**Calcium uniporter protein (Mcu), Rattus norvegicus**

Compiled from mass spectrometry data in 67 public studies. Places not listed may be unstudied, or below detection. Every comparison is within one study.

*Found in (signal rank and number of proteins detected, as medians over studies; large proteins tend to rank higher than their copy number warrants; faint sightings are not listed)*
- cerebral cortex [#400 of 3900 (1 study)]
- bone marrow mesenchymal stromal cells [#930 of 7300 (1 study)]
- cerebellum molecular layer [#940 of 5100 (1 study)]
- INS-1E cells [#1200 of 6300 (2 studies, 900 to 1500)]
- frontal cortex [#1300 of 5800 (2 studies, 1100 to 1600)]
- blood [#690 of 1400 (1 study)]
- colon [#800 of 1800 (1 study)]
- NR8383 cells [#1500 of 6000 (1 study)]
- hippocampus [#1300 of 4200 (10 studies, middle half 1100 to 1500)]
- neocortex [#1200 of 3300 (1 study)]
- cerebellar white matter [#1500 of 4900 (1 study)]
- skeletal muscle [#1300 of 3400 (1 study)]
- brain [#1300 of 3600 (4 studies, 910 to 1600)]
- lung [#2000 of 7600 (2 studies, 1700 to 2200)]
- cardiac fibroblasts [#1200 of 2800 (1 study)]
- trigeminal ganglion [#1600 of 4800 (1 study)]
- R28 cells [#1600 of 4200 (1 study)]
- neurointermediate lobe of pituitary [#2100 of 7400 (2 studies, 1600 to 2700)]
- liver [#1600 of 3900 (6 studies, 530 to 1800)]
- biotube graft [#1000 of 1600 (1 study)]
- primitive heart tube [#2200 of 7100 (1 study)]
- spinal cord [#2300 of 6700 (2 studies, 2200 to 2300)]
- cortical neurons [#1600 of 3300 (2 studies, 1300 to 1900)]
- cardiomyocyte-neuron co-culture [#1400 of 2500 (1 study)]
- astrocytes [#1800 of 3700 (1 study)]
- primary hepatocytes [#1400 of 2200 (1 study)]
- heart left ventricle [#1900 of 3600 (2 studies, 1700 to 2100)]
- right atrium [#2600 of 5700 (1 study)]
- left ventricle [#2500 of 5400 (1 study)]
- kidney [#2900 of 7300 (3 studies, 2000 to 3400)]
- RCS cells [#2000 of 3400 (1 study)]
- prostate [#2200 of 3900 (1 study)]
- medial amygdala [#2400 of 4500 (1 study)]
- left atrium [#2700 of 5600 (1 study)]
- heart [#2700 of 5500 (4 studies, 2200 to 3200)]
- cultured neuronal cells [#2900 of 6300 (1 study)]
- atrial cardiomyocytes [#2400 of 4400 (1 study)]
- glomerulus [#3000 of 6200 (1 study)]
- right ventricle [#3000 of 5300 (1 study)]
- cardiomyocytes [#2700 of 4000 (3 studies, 1500 to 2700)]
- INS-1 cells [#3000 of 5000 (1 study)]
- heart primordium [#3800 of 7200 (1 study)]
- kidney tubules [#3500 of 5900 (1 study)]

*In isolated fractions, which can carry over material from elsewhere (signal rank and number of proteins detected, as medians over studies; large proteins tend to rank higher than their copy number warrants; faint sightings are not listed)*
- INS-1E cells, nucleus [#150 of 9300 (1 study)]
- frontal cortex, synaptosomes [#620 of 6700 (1 study)]
- L6 myoblasts, membranes [#630 of 6200 (1 study)]
- hippocampus, synaptosomes [#400 of 2100 (1 study)]
- INS-1E cells, membranes [#960 of 9300 (1 study)]
- striatum, membranes [#590 of 2400 (1 study)]
- hippocampus, synaptoneurosomes [#860 of 3800 (1 study)]

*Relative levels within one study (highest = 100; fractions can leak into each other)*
- fractions of INS-1E cells: nucleus 100, whole 9, membranes 8

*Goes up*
- angiotumoroid (tumor cells plus microvascular fragments) vs microvascular fragment spheroid [angiotumoroids of primary rat breast tumor cells co-cultured with adipose-derived microvascular fragments in low-attachment culture vs spheroids of rat adipose-derived microvascular fragments grown in low-attachment culture]: 1.8x (n=4)
- Torin1 vs untreated, Fam134a knockout [rat RCS chondrosarcoma cells]: 1.5x (n=4)
- Torin1 vs untreated, Tex264 knockout [rat RCS chondrosarcoma cells]: 1.7x (n=4)

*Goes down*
- 7-day myotubes vs undifferentiated myoblasts [membrane-enriched fraction of rat L6 myoblast cell line differentiated into myotubes]: 1.6x (n=3)

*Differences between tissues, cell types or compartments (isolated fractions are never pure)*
- defect callus with scaffold vs contralateral bone, diabetic rats, 21 days [femoral bone tissue of rats]: 1.4x lower (n=4)
- nucleus vs total lysate [Rattus norvegicus INS-1E cells]: 10x higher (n=3)
- kidney vs liver [Rattus norvegicus]: 1.7x lower (n=3)
- leg muscle vs kidney [Rattus norvegicus]: 1.7x higher (n=4)